# Malic enzyme (Os01g0723400) in Oryza sativa

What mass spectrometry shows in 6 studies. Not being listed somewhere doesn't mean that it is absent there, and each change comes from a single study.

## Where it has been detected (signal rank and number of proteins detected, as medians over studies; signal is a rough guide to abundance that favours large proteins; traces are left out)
- seedling; rank 130 of 4200 (1 study)
- leaf; rank 230 of 6800 (4 studies, 150 to 880)
- shoot (Oryza sativa with Rhizoctonia solani); rank 210 of 4300 (1 study)
- shoot; rank 210 of 4300 (1 study)
- leaf (Oryza sativa with Schizotetranychus oryzae); rank 180 of 510 (1 study)

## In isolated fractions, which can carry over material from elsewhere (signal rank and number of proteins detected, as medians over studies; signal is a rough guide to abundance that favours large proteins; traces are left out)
- shoot, extracellular vesicles; rank 180 of 3900 (1 study)
- shoot, extracellular vesicles (Oryza sativa with Rhizoctonia solani); rank 200 of 3300 (1 study)